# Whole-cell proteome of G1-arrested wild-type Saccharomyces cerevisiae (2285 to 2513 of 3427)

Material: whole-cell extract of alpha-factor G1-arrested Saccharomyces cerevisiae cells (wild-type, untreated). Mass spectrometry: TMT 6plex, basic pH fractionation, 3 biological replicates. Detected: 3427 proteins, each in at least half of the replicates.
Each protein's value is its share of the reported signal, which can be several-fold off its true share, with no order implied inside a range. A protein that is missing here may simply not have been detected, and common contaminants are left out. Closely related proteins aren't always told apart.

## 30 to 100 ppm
AIM10
AIM3
ALY2
APL4
ARH1
ARK1
ATF2
ATG19
ATG20
ATG23
ATG42
BIR1
BMT5
BNA4
BOL3
BRN1
BST1
BUL2
CAB2
CCR4
CDC14
CEF1
CFT1
CKB2
CLP1
COG8
COQ11
COX1
CWC15
CWC21
DAD1
DAS2
DNF2
DOM34
DRS2
DSL1
DSN1
DUN1
ECM32
ELP4
EMC5
ERG4
FDC1
FLC1
FMP32
FMP42
FTH1
FTR1
FZO1
GAS5
GCN2
GCR2
GET2
GID7
GLE2
GNA1
GRH1
GRS2
HAL9
HBS1
HER1
HER2
HIT1
HMX1
HPA3
HPC2
HPM1
HSH155
HST2
IBA57
IPI1
IST3
ITC1
JJJ3
JSN1
KAR4
KEL2
KIN2
LGE1
LTE1
MCM2
MDM12
MDV1
MHF1
MIC12
MLF3
MOD5
MRE11
MRP13
MRPL20
MRPL22
MRPL25
MRPL39
MRPL51
MRX12
MSB3
MSF1
MSN1
MTR10
NAM2
NAT3
NCB2
NCE103
NDC1
NEO1
NNF1
NNR1
NPA3
NPL4
NSL1
NUC1
NUS1
NVJ2
OTU1
OXA1
PBR1
PDC2
PDC6
PDE1
PDS5
PEP3
PIC2
PKH2
PLB3
POG1
POL2
POP6
PPA2
PRP4
PSD1
PSY4
PTC4
PUP3
QCR10
QCR6
RAD2
RAD27
RAS1
RBD2
RCY1
RGC1
RIM2
RNY1
ROM2
RPB10
RPC10
RPC34
RPL4B
RSE1
RSM10
RSM22
RTG3
RTR1
SAC7
SAP1
SAT4
SBE2
SCT1
SDS3
SEC12
SEC15
SED4
SEG2
SGF29
SGF73
SLG1
SLM1
SMB1
SNF12
SNF4
SOK2
SPT4
SRB4
SRB5
SRY1
SSB2
STE12
STE6
STR2
STR3
SWC4
SWP82
TAF4
TBF1
TDA11
TDA2
TDA9
TFB5
TFB6
TOA1
TPK1
TPK2
TRM9
TRP1
UGA2
UME1
UPF3
VAM3
VAM7
VPH2
VPS64
WSC2
WTM2
YAE1
YCL012C
YDR262W
YEL043W
YGR126W
YGR266W
YHR127W
YIM1
YJR096W
YJR142W
YKL100C
YKL187C
YLL056C
YLR363W-A
YLR407W
YML079W
YML119W
YMR209C
YNL115C
YOR385W
YPL245W
YPR010C-A
YPR172W
ZRC1
ZRG8
ZWF1